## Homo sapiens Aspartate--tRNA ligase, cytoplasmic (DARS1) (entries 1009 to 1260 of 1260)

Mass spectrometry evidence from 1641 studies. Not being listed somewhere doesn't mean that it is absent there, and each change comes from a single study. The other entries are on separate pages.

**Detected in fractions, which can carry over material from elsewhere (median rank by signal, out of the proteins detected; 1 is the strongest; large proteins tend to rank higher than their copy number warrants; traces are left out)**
  MIA PaCa-2 cells, culture medium — #360 of 2600 (2 studies, 350 to 370)
  MT-2 cells, culture medium (Homo sapiens with human T-lymphotropic virus 1) — #210 of 830 (1 study)
  cerebral cortex, microvessels — #570 of 6100 (1 study)
  HUVEC, extracellular matrix deposit — #300 of 1700 (1 study)
  retina, extracellular vesicles — #270 of 1300 (1 study)
  pancreatic cancer stem cells, culture medium — #280 of 1400 (1 study)
  PANC-1 cells, extracellular vesicles — #380 of 2500 (1 study)
  H1703 cells, culture medium — #250 of 1100 (1 study)
  metastatic melanoma tissue, extracellular vesicles — #600 of 6000 (1 study)
  AC16 cells, extracellular vesicles — #350 of 2000 (1 study)
  MDA-MB-231 cells, sheddome supernatant — #360 of 2100 (1 study)
  RKO cells, culture medium — #380 of 2200 (1 study)
  fetal cortex cerebroids, soluble ECM fraction — #420 of 2800 (1 study)
  HEK293 cells, mitochondria — #580 of 5200 (4 studies, 460 to 1300)
  virions (Human betaherpesvirus 5 with Homo sapiens) — #390 of 2300 (2 studies, 240 to 540)
  fibroblasts, organelles — #660 of 6700 (1 study)
  HL-60 cells, SMA-resistant membranes — #300 of 1400 (1 study)
  AGS cells, extracellular vesicles — #310 of 1400 (1 study)
  myeloma plasma cells, cell surface — #370 of 2000 (1 study)
  naive pluripotent stem cells, chromatin — #620 of 5600 (1 study)
  cerebral cortex, insoluble fraction — #290 of 1200 (1 study)
  REH cells, cell surface — #400 of 2300 (1 study)
  fibroblasts, organelles (Homo sapiens with Murine respirovirus) — #680 of 6700 (1 study)
  16HBE14o- cells, microvesicles — #520 of 3800 (1 study)
  breast cancer bone metastatic cells, Dact1 condensates — #280 of 1100 (1 study)
  BEAS-2B cells, cytoplasm — #520 of 3800 (1 study)
  KM12L4a cells, culture medium — #450 of 2700 (1 study)
  pancreatic cancer cell lines, cell surface — #520 of 3600 (1 study)
  SUP-B15 cells, cell surface — #420 of 2300 (1 study)
  platelets, secretome — #390 of 1900 (1 study)
  fetal cortex cerebroids, insoluble extracellular matrix fraction — #450 of 2500 (1 study)
  brain microvascular endothelial cells, culture medium — #370 of 1700 (1 study)
  MDA-MB-231 cells, extracellular vesicles — #400 of 2000 (4 studies, 400 to 580)
  breast fibroblasts, extracellular vesicles — #300 of 1100 (1 study)
  HEK293 cells, Sarkosyl-soluble fraction — #530 of 3300 (1 study)
  HCT116 cells, nucleus — #550 of 3500 (3 studies, 530 to 1100)
  HEK293F cells, microsomes — #560 of 3500 (1 study)
  PANC-1 cells, culture medium — #510 of 2800 (1 study)
  HCT116 cells, membranes — #530 of 3100 (2 studies, 370 to 690)
  HIPEC cells, extracellular vesicles — #460 of 2200 (1 study)
  BEAS-2B cells, nucleus — #580 of 3600 (1 study)
  H1975 cells, culture medium — #340 of 1200 (1 study)
  JEG-3 cells, extracellular vesicles (Homo sapiens with Zika virus) — #400 of 1600 (1 study)
  Expi293F cells, extracellular vesicles — #530 of 2900 (1 study)
  blood plasma, depleted of abundant proteins — #560 of 3100 (2 studies, 380 to 730)
  SW480 cells, culture medium — #600 of 3700 (2 studies, 290 to 910)
  U2OS cells, mitochondria-enriched membranes — #620 of 3900 (1 study)
  SU-DHL-5 cells, chromatin — #580 of 3400 (1 study)
  white matter, extracellular vesicles — #590 of 3500 (1 study)
  bronchial epithelial cells, mucus — #630 of 4000 (1 study)
  liver, microsomes — #630 of 3800 (1 study)
  SEM cells, cell surface — #500 of 2400 (1 study)
  appendix, lysosome-enriched fraction — #480 of 2100 (1 study)
  MDS-L cells, nucleus — #510 of 2400 (1 study)
  Jurkat cells, nucleus — #460 of 1900 (1 study)
  MDA-MB-231 cells, nucleus — #710 of 4600 (1 study)
  neutrophils, cytosol — #410 of 1500 (1 study)
  K562 cells, lysosomes — #640 of 3700 (1 study)
  SH-SY5Y cells, extracellular neuromelanin-like granules — #460 of 1900 (1 study)
  Caco-2 cells, culture medium — #480 of 2100 (2 studies, 370 to 590)
  RL95-2 cells, extracellular vesicles — #400 of 1400 (1 study)
  HT-29 cells, culture medium — #490 of 2200 (1 study)
  angular gyrus, Sarkosyl-soluble fraction — #680 of 4000 (1 study)
  fetal cortex cerebroids, cellular CHAPS-soluble fraction — #560 of 2700 (1 study)
  MDA-MB-231 cells, membranes — #700 of 4300 (1 study)
  TOM-1 cells, cell surface — #520 of 2300 (1 study)
  SK-BR-3 cells, membranes — #530 of 2500 (1 study)
  apoptotic bodies, extracellular vesicles — #510 of 2200 (1 study)
  trophectoderm stem cells, extracellular vesicles — #520 of 2300 (1 study)
  rhabdomyosarcoma cells, membranes — #730 of 4500 (1 study)
  16HBE14o- cells, microvesicles (Homo sapiens with Mycobacteroides abscessus) — #740 of 4500 (1 study)
  COLO 205 cells, culture medium — #530 of 2200 (1 study)
  A549 cells, culture medium — #600 of 2900 (2 studies, 240 to 960)
  HD-MB03 cells, nucleus — #520 of 2200 (1 study)
  pancreatic stellate cells, culture medium — #520 of 2100 (1 study)
  P493-6 cells, membranes — #590 of 2700 (1 study)
  nasal epithelial cells, mucus — #710 of 4000 (1 study)
  HCT116 cells, culture medium — #560 of 2400 (2 studies, 440 to 670)
  fibroblasts, culture medium — #470 of 1700 (1 study)
  dental pulp stem cells, culture medium — #550 of 2300 (1 study)
  JEG-3 cells, extracellular vesicles — #460 of 1600 (1 study)
  HS-5 cells, culture medium — #520 of 1900 (1 study)
  LoVo cells, culture medium — #550 of 2100 (1 study)
  myotubes, culture medium — #600 of 2500 (1 study)
  PC-3 cells, membranes — #810 of 4600 (1 study)
  LS1034 cells, culture medium — #910 of 5700 (1 study)
  glioblastoma cells, culture medium — #580 of 2300 (2 studies, 560 to 600)
  HEK293 cells, culture medium — #610 of 2500 (1 study)
  HUVEC, culture medium — #690 of 3100 (1 study)
  stem cells from human exfoliated deciduous teeth, culture medium — #580 of 2100 (1 study)
  KBM-7 cells, chromatin — #730 of 3200 (1 study)
  HEK293F cells, nucleus — #920 of 5100 (1 study)
  RPE1 cells, chromatin — #880 of 4600 (1 study)
  HEK293 cells, nucleoplasm — #820 of 4000 (1 study)
  lung adenocarcinoma cell lines, membranes — #610 of 2200 (1 study)
  HNSCC cell lines, culture medium — #710 of 3000 (1 study)
  ASC52telo cells, extracellular vesicles — #830 of 3700 (1 study)
  fibroblasts, nucleus (Homo sapiens with Murine respirovirus) — #1100 of 6600 (1 study)
  Huh7 cells, nucleus — #890 of 4200 (1 study)
  U2OS cells, mitochondria — #630 of 2100 (1 study)
  A549 cells, early endosomes (Homo sapiens with Influenza A virus) — #1200 of 7400 (1 study)
  3D bone model, culture medium — #660 of 2300 (1 study)
  SHEP21N cells, membranes — #810 of 3200 (1 study)
  fibroblasts, nucleus — #1200 of 6600 (1 study)
  HAP1 cells, nucleus — #720 of 2400 (1 study)
  HAP1 cells, mitochondria — #780 of 2700 (1 study)
  neuroblastoma xenograft, plasma membrane — #1000 of 4300 (1 study)
  PNT2 cells, membranes — #860 of 3000 (1 study)
  iPSC-derived astrocytes, culture medium — #900 of 3100 (1 study)
  U2OS cells, nucleus — #890 of 3100 (1 study)
  hippocampus, lysis buffer extract — #1100 of 4300 (1 study)
  SK-N-BE(2)-C cells, plasma membrane — #1200 of 4900 (1 study)
  A549 cells, late endosomes (Homo sapiens with Influenza A virus) — #1400 of 7200 (1 study)
  NLF cells, plasma membrane — #1200 of 4300 (1 study)
  hippocampus, RIPA buffer extract — #1200 of 4200 (1 study)
  SH-SY5Y cells, plasma membrane — #1300 of 4600 (1 study)
  NBL-S cells, plasma membrane — #1400 of 4800 (1 study)

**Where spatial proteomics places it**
  dense cytosol — MRC-5 cells, fibroblasts
  cytoplasm — MRC-5 cells, fibroblasts, HCT116 cells

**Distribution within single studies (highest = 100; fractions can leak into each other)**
  induced pluripotent stem cells 100, cortical neurons 56, neural progenitor cells 35
  Caki-2 cells 100, ACHN cells 80, A-498 cells 77, Caki-1 cells 44, down to ECRF24 cells 42
  KOPN-8 cells cell surface 100, BEL-1 cells cell surface 56, EBV B lymphoblastoid cells cell surface 50, BV-173 cells cell surface 45, down to SEM cells cell surface 22
  SK-BR-3 cells membranes 100, PNT2 cells membranes 67, Caco-2 cells membranes 22
  HepG2 cells 100, PLC/PRF/5 cells 98, SNU-387 cells 93, Hep3B cells 92, down to PH5CH hepatocytes 41
  K562 cells 100, A431 cells 97, NCI-H2030 cells 93, Jurkat cells 84, down to SK-MEL-2 cells 39
  Panc 10.05 cells 100, SW1990 cells 76, AsPC-1 cells 63, PANC-1 cells 55, down to HPAC cells 44
  HepG2 cells 100, PLC/PRF/5 cells 98, SNU-387 cells 92, Hep3B cells 92, down to PH5CH cells 41
  PANC-1 cells 100, PANC-1 and stellate cell co-culture 84, pancreatic stellate cells 11
  JHOC-5 cells 100, IGROV1 cells 61, CaOV3 cells 58, OVSAHO cells 56, down to A2780 cells 33
  bone marrow reticulocytes 100, red blood cells 38, reticulocytes 27
  fractions of neural stem cells: cytosol 100, whole 88, nucleus 35
  fractions of HEK293T cells: microsomes 100, whole 61, REEP5-positive ER membrane vesicles 31
  fractions of HEK293T cells: microsomes 100, whole 58, SEC61b-positive ER membrane vesicles 47
  fractions of MDA-MB-231 cells: small extracellular vesicles 100, blebbisomes 29, motile vesicles 21, large extracellular vesicles 14

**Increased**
  bone marrow (immature) reticulocytes vs circulating reticulocytes, in human bone marrow reticulocytes vs human circulating reticulocytes isolated from peripheral blood: 3.5-fold (n=4)
  triple-negative breast tumor vs matched adjacent non-tumor tissue, in surgically resected breast tissue from patients with triple-negative breast cancer: 1.5-fold (n=9)
  SARS-CoV-2 infection (24 h) vs mock, in human Calu-3 cells: 1.5-fold (n=3)
  Barrett's esophagus vs normal esophagus, in esophageal biopsies from humans: 2.2-fold (n=5)
  MG132 vs DMSO in cysteine-free medium, in human HEK293T cells: 2.4-fold (n=4)
  HNF4A DNA-binding domain deletion vs wild type, at day 16, in immature hepatocytes (day 16 of differentiation) derived from human embryonic stem cells: 1.7-fold (n=4)
  ATG12 knockout vs wild type, in day-12 induced neurons derived from human H9 embryonic stem cells: 1.4-fold (n=3)
  JC polyomavirus infection (day 28) vs mock infection, in small extracellular vesicles from the supernatant of human iPSC-derived astrocytes: 1.8-fold (n=4)
  polyomavirus BK nephropathy vs stable graft function control, in formalin-fixed paraffin-embedded kidney transplant biopsies from patients: 2.3-fold (n=5, technical repeats)
  lung adenocarcinoma vs matched adjacent normal lung, in surgically resected lung tissue from lung adenocarcinoma patients: 1.7-fold (n=22)
  day 8 vs day 0 of neuronal induction, 3D culture, in human ReNcell neural stem cells differentiated into neurons: 1.4-fold (n=2)
  day 18 vs day 0 of neuronal induction, 3D culture, in human ReNcell neural stem cells differentiated into neurons: 1.5-fold (n=2)
  7 days after wounding vs 1 day after wounding, in full-thickness skin biopsies from leg wounds of healthy older adults: 1.4-fold (n=14)
  hypoxia vs normoxia, both at pH 7.4, in human SW1222 colorectal cancer cells: 2-fold (n=3)
  semantic dementia vs non-demented controls, in laser-microdissected grey matter of temporal cortex from human post-mortem brain: 1.6-fold (n=22)

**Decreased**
  22Rv1 prostate cancer cells vs benign RWPE-1 cells, both in MEM, in human 22Rv1 prostate cancer cells vs human RWPE-1 benign prostate epithelial cells: 2.1-fold (n=3)
  24 h after induction vs uninduced, both DMSO vehicle, in chromatin fraction of human BLaER1 cells: 1.5-fold (n=3)
  3D bioreactor vs 2D plate culture, supermeres, in conditioned medium of human DiFi colorectal cancer cells: quantified only in Supermere 2D (n=3)
  AIFM1 knockout vs wild type, in AIFM1 complex size-exclusion fractions (100-200 kDa) of lysates from human HEK293T cells: quantified only in Wild type (n=4)
  day 12 of hepatogenic differentiation vs day 0 undifferentiated, in human induced pluripotent stem cells undergoing hepatogenic differentiation: 2-fold (n=4)
  day 12 of HC3X differentiation vs day 0 undifferentiated, in human induced pluripotent stem cells undergoing hepatogenic differentiation: 1.7-fold (n=4)
  day 20 of HC3X differentiation vs day 0 undifferentiated, in human induced pluripotent stem cells undergoing hepatogenic differentiation: 2-fold (n=4)
  miR-940 overexpression vs control pre-miR transfection, in human HT-1080 fibrosarcoma cells: 1.7-fold (n=4)
  50 µM mitragynine (24 h) vs DMSO vehicle, in human HT-29 colorectal adenocarcinoma cells: 1.6-fold (n=5)
  9 days of differentiation vs undifferentiated iPSCs, in human iPSC-derived NGN2-induced glial-free excitatory neurons (igNeurons) differentiated from iPSCs: 1.7-fold (n=3)
  pro-fibrotic conditions (no bFGF, higher seeding density) vs control (bFGF), in decellularized extracellular matrix deposited by iPSC-derived cardiac fibroblasts: 2-fold (n=3)
  day 17 of differentiation vs day 0, in human induced pluripotent stem cells differentiated into keratinocytes in culture: 1.5-fold (n=5)
  day 7 of differentiation vs day 0 iPSCs, in human Ff-I01 iPSCs differentiated into hepatocyte-like cells in 2D culture: 1.6-fold (n=3)
  day 9 of differentiation vs day 0 iPSCs, in human Ff-I01 iPSCs differentiated into hepatocyte-like cells in 2D culture: 1.6-fold (n=3)
  day 11 of differentiation vs day 0 iPSCs, in human Ff-I01 iPSCs differentiated into hepatocyte-like cells in 2D culture: 1.9-fold (n=3)
  day 13 of differentiation vs day 0 iPSCs, in human Ff-I01 iPSCs differentiated into hepatocyte-like cells in 2D culture: 2.1-fold (n=3); this study has 2 more such comparisons
  chronic BRAF-inhibitor resistant vs parental, both DMSO-treated, in human K029A melanoma cells: 1.3-fold (n=3)
  LNCaP prostate cancer cells vs benign RWPE-1 cells, both in MEM, in human LNCaP prostate cancer cells vs human RWPE-1 benign prostate epithelial cells: 1.8-fold (n=3)
  CL1-5 cell line vs CL1-0 cell line, in membrane proteins from human lung adenocarcinoma cell lines: 2.1-fold (n=3)
  neural progenitor cells vs pluripotent stem cells, in neural progenitor cells differentiated from human induced pluripotent stem cells vs human induced pluripotent stem cells: 2.5-fold (n=6)
  500 nM brequinar (7 days) vs DMSO, in human PaTu-8902 pancreatic cancer cells: 1.6-fold (n=3)
  5 uM brequinar (7 days) vs DMSO, in human PaTu-8902 pancreatic cancer cells: 1.3-fold (n=3)
  PC3 prostate cancer cells vs benign RWPE-1 cells, both in MEM, in human PC3 prostate cancer cells vs human RWPE-1 benign prostate epithelial cells: 1.7-fold (n=3)
  ST8Sia2 siRNA silencing vs transfection reagent alone, both infected with T. cruzi, in human SH-SY5Y neuroblastoma cells infected with Trypanosoma cruzi: 3-fold (n=3)
  oxaliplatin vs untreated, both with OGT knockdown, in human SW620 colorectal cancer cells: 1.9-fold (n=3)

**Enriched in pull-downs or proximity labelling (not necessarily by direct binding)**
  FLAG-Usp25 pull-down vs FLAG tag alone, mock infected, in anti-FLAG pull-downs from human A549 cells: 2.8-fold (n=3)
  FLAG-Usp25 pull-down vs FLAG tag alone, both infected with influenza A H1N1pdm virus, in anti-FLAG pull-downs from human A549 cells: 2.4-fold (n=3)
  p62 pull-down vs IgG control, untreated cells, in anti-p62 immunoprecipitates from human A549 cells vs IgG control immunoprecipitates from human A549 cells: 12-fold (n=4)
  IL-23alpha co-IP vs empty vector, both UV-irradiated, in co-immunoprecipitates from transfected human cells: 2.7-fold (n=3)
  APEX-KCNK3 pull-down vs YFP or empty-vector control, in streptavidin pull-downs of biotinylated proteins from human cells expressing APEX constructs: 2.3-fold (n=3)
  modified AMANZI A RNA pull-down vs sense control RNA pull-down, in RNA pull-downs from nuclear extract of human cultured cells: quantified only in AMANZI A modified (n=3)
  unmodified AMANZI A RNA pull-down vs sense control RNA pull-down, in RNA pull-downs from nuclear extract of human cultured cells: quantified only in AMANZI A unmodified (n=3)
  Sid bait pull-down vs resin without bait, untreated cells, in Sid-bait resin pull-downs from human cultured cells: 37-fold (n=3)
  Sid bait pull-down vs resin without bait, monensin-treated cells, in Sid-bait resin pull-downs from human cultured cells: 16-fold (n=3)
  UXT BioID vs EGFP BioID, with FBS, in streptavidin pull-downs of BioID-labelled proteins from human Flp-In T-REx 293 cells: 2.2-fold (n=3)
  ADAR1 p150 EAA mutant bait vs GFP control bait, no interferon, in tagged-bait pull-downs from human Flp-In T-REx 293 cells: 2.2-fold (n=3)
  anti-Protrudin immunoprecipitation vs no-antibody control, in immunoprecipitates from DSP-crosslinked human HCT116 cells: 2.8-fold (n=3)
  DDX5 IP vs IgG IP, mock-infected, in anti-DDX5 immunoprecipitates from human HCT116 cells: quantified only in Mock DDX5 (n=2)
  DDX5 IP vs IgG IP, SINV-infected, in anti-DDX5 immunoprecipitates from human HCT116 cells: quantified only in SINV DDX5 (n=3)
  One-STrEP-LGP2 pull-down vs One-STrEP-Cherry pull-down, in Strep-tag pull-downs from human HEK293 cells: 3.6-fold (n=3)
  wild-type FUBI-eS30-StHA pull-down vs HASt-GFP pull-down, in StrepTactin pull-downs from human HEK293 Flp-In T-REx cells: quantified only in FUBI-eS30 WT (n=3)
  G73,74A FUBI-eS30-StHA pull-down vs HASt-GFP pull-down, in StrepTactin pull-downs from human HEK293 Flp-In T-REx cells: quantified only in G73,74A mutant (n=3)
  G74V FUBI-eS30-StHA pull-down vs HASt-GFP pull-down, in StrepTactin pull-downs from human HEK293 Flp-In T-REx cells: quantified only in G74V mutant (n=3)
  10 µM P4:30 probe vs DMSO without probe, in streptavidin pull-downs of probe-labeled proteins from HEK293 cell lysate: 2.1-fold (n=4, technical repeats)
  APEX2-ULK1 vs APEX2 alone, both with non-targeting siRNA, in APEX2 proximity-labelling streptavidin pull-downs from human HEK293 Flp-In T-REx cells: 4.5-fold (n=3)
  wild-type eGFP-FUS co-IP vs FLAG-eGFP control co-IP, in anti-GFP co-IPs from human HEK293T cells expressing eGFP-tagged proteins: 5.7-fold (n=3)
  P525L eGFP-FUS co-IP vs FLAG-eGFP control co-IP, in anti-GFP co-IPs from human HEK293T cells expressing eGFP-tagged proteins: 5.9-fold (n=3)
  anti-FLAG pull-down of 3xFLAG-RIPK2 vs IgG control pull-down, in immunoprecipitates from RIPK2-knockout human HEK293T cells transfected with RIPK2 constructs: 9.1-fold (n=4)
  anti-FLAG pull-down of cytoplasmic (NES) 3xFLAG-RIPK2 vs IgG control pull-down, in immunoprecipitates from RIPK2-knockout human HEK293T cells transfected with RIPK2 constructs: 7.1-fold (n=4)
  Ap3A photoaffinity probe with UV vs beads only, in streptavidin pull-downs from human HEK293T cell lysate: 9.4-fold (n=3)
  Ap3A photoaffinity probe vs control compound con-1, in streptavidin pull-downs from human HEK293T cell lysate: 7.2-fold (n=3)
  StrepII-GIGYF2 pull-down with RNase A vs mock transfection beads, in StrepII pull-downs from human HEK293T cells: 3.6-fold (n=3)
  StrepII-GIGYF2 pull-down from spliceostatin A-treated cells vs mock transfection beads, in StrepII pull-downs from human HEK293T cells: 2.8-fold (n=3)
  APEX2-SEC12 vs APEX2 alone, in parental cells, in human 293T cells expressing APEX2 alone or APEX2-tagged ER exit site components: 2.9-fold (n=4)
  APEX2-SEC13 vs APEX2 alone, in parental cells, in human 293T cells expressing APEX2 alone or APEX2-tagged ER exit site components: 3-fold (n=4)
  APEX2-SEC23B vs APEX2 alone, in parental cells, in human 293T cells expressing APEX2 alone or APEX2-tagged ER exit site components: 2.5-fold (n=4)
  APEX2-SEC24A vs APEX2 alone, in parental cells, in human 293T cells expressing APEX2 alone or APEX2-tagged ER exit site components: 2.6-fold (n=4); this study has 2 more such comparisons
  HA-NS1 (F103/M106, G184) pull-down vs untransfected control, in anti-HA pull-downs from human HEK293T cells: 3-fold (n=4)
  anti-GFP vs anti-IgG pull-down, cells expressing GFP, in immunoprecipitates from human HEK293T cells: 2.5-fold (n=3)
  anti-GFP vs anti-IgG pull-down, cells expressing GFP-SPP, in immunoprecipitates from human HEK293T cells: 3.3-fold (n=3)
  anti-GFP vs anti-IgG pull-down, cells expressing mRFP-Q74 and GFP, in immunoprecipitates from human HEK293T cells: 2.7-fold (n=3)
  anti-GFP vs anti-IgG pull-down, cells expressing mRFP-Q74 and GFP-SPP, in immunoprecipitates from human HEK293T cells: 2.7-fold (n=3)
  HA-FBXO31(ΔF-box, D334N) pull-down vs no-bait control, untreated cells, in anti-HA pull-downs from FBXO31-knockout human HEK293T cells expressing HA-FBXO31(ΔF-box, D334N) vs FBXO31-knockout human HEK293T cells without HA-tagged bait, anti-HA pull-downs: 2.1-fold (n=3)
  AIFM1-HA pull-down vs mock, in anti-HA pull-downs from human HEK293T AIFM1 knockout cells: 5.2-fold (n=4)
  AKAP2 pull-down vs empty vector pull-down, in Strep-Tactin pull-downs from human HEK293T cells: 3.5-fold (n=3)
  BBS6-GFP pull-down vs GFP alone, in anti-GFP pull-downs from human HEK293T cells transfected with GFP constructs: 4.5-fold (n=4)
  anti-HIC1 pull-down vs IgG control pull-down at 24 h, in induced regulatory T cells differentiated in culture from human umbilical cord blood CD4+ T cells: 160-fold (n=9)
  Ac4GalNAz-labelled pull-down vs vehicle (DMSO) pull-down, in streptavidin pull-downs of newly synthesized extracellular matrix proteins from human NCI-H358 lung carcinoma cells grown in decellularized rat lung scaffolds: quantified only in scaffold Ac4GalNAz (n=3)
  anti-BOLL pull-down vs IgG control pull-down, in immunoprecipitates from oocyte-like cells differentiated from human H9 embryonic stem cells with BMP4 and BOLL overexpression: 4.1-fold (n=2)
  mouse anti-ITM2B pull-down vs mouse IgG control, in anti-ITM2B immunoprecipitates from post-mortem human retina: 16-fold (n=3, technical repeats)
  APEX2-ULK1 wild type vs APEX2 alone, both tethered to mitochondria, in APEX2 proximity-labelling streptavidin pull-downs from human U2OS Flp-In T-REx cells expressing mitochondria-anchored FRB-FIS1: 4.6-fold (n=3)

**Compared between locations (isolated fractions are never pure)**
  nucleus vs cytosol, resting cells, in Homo sapiens CD4+ T cells: 2.9-fold lower (n=3)
  membrane/organelle fraction vs cytosol, resting cells, in Homo sapiens CD4+ T cells: 2.3-fold lower (n=3)
  nucleus vs cytoplasm in mock-infected cells, in Homo sapiens cultured cells: 1.6-fold lower (n=4)
  supermeres vs extracellular vesicle pellet, 2D culture, in conditioned medium of human DiFi colorectal cancer cells: 4.4-fold lower (n=3)
  supermeres vs extracellular vesicle pellet, 3D culture, in conditioned medium of human DiFi colorectal cancer cells: quantified only in EV pellet 3D (n=3)
  nuclear vs cytoplasmic fraction, mock-infected, in Homo sapiens foreskin fibroblasts: 3.1-fold lower (n=3)
  plasma membrane vs crude membrane in hCMEC/D3 cells, in Homo sapiens hCMEC/D3 cells: 1.6-fold lower (n=3)
  nuclear fraction vs cytoplasmic fraction, in Homo sapiens HEK293F cells: 2.5-fold lower (n=4)
  microsomes vs cell lysate, in human HEK293T cells expressing cleavable epitope-tagged REEP5: 1.6-fold higher (n=3)
  microsomes vs cell lysate, in human HEK293T cells expressing cleavable epitope-tagged SEC61b: 1.6-fold higher (n=3)
  HepG2 cells vs PH5CH hepatocytes, in Homo sapiens: 2.4-fold higher (n=3)
  HLE cells vs PH5CH hepatocytes, in Homo sapiens: 1.8-fold higher (n=3)
  HT-29 cells vs iPSCs, in Homo sapiens: 1.4-fold lower (n=3)
  Huh-7 Lunet hepatoma cells vs HEK293 cells, in Homo sapiens: 2.5-fold lower (n=4)
  CD44-negative GLAST-negative oligodendrocyte-like cells vs CD44-positive GLAST-positive astrocyte-like cells, in sorted cells of the IDH1-mutant astrocytoma-derived line LGG275 after growth factor withdrawal: 1.9-fold lower (n=3)
  MoVes vs small EVs, in extracellular vesicles from human MDA-MB-231 breast cancer cells: 4.6-fold lower (n=3)
  nucleus vs whole cell input, in human neural stem cells: 2.3-fold lower (n=4)
  nucleus vs cytosol, in human neural stem cells: 2.6-fold lower (n=4)
  hSYN1::dTomato+ neurons vs SOX2::EGFP+ progenitors at day 90, in Homo sapiens: 1.4-fold lower (n=3)
  islets vs exocrine tissue, non-pregnant, in Homo sapiens: 1.5-fold lower (n=6)
  PC3 vs 22RV1 cells, both vehicle controls in full medium, in Homo sapiens: 3.3-fold higher (n=2)
  SCC-25 cells vs HSC-6 cells, in Homo sapiens: 2-fold lower (n=3)
  small extracellular vesicles vs cell lysate, in human SW480 colorectal cancer cells: 1.6-fold lower (n=3)
  small membrane-bound remnants vs cell lysate, in human SW480 colorectal cancer cells: 1.7-fold higher (n=3)
  small extracellular vesicles vs cell lysate, in human SW620 colorectal cancer cells: 4.6-fold lower (n=3)
  large extracellular vesicles vs cell lysate, in human SW620 colorectal cancer cells: 2.2-fold lower (n=3)
  small membrane-bound remnants vs cell lysate, in human SW620 colorectal cancer cells: 1.5-fold higher (n=3)

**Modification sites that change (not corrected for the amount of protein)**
  K126 acetylation (P14868): HDAC3 knockout with catalytically inactive HDAC3 vs wild type, in human HAP1 cells: 1.9-fold lower (n=3)
  K40 acetylation (P14868): HDAC3 knockout with catalytically inactive HDAC3 vs wild type, in human HAP1 cells: 1.5-fold lower (n=3)
  S249 phosphorylation (P14868): cisplatin for 24 h vs untreated, V5-CT45 cells, in human OVCAR5 ovarian cancer cells: 1.8-fold lower (n=4)
  T220 phosphorylation (P14868): 10% serum (10 min) vs untreated, in human MIA PaCa-2 cells: 49-fold higher (n=4)
  T52 phosphorylation (P14868): vvDD-IL2 vaccinia virus infection vs mock, in human PANC-1 pancreatic carcinoma cells: 2.1-fold lower (n=4)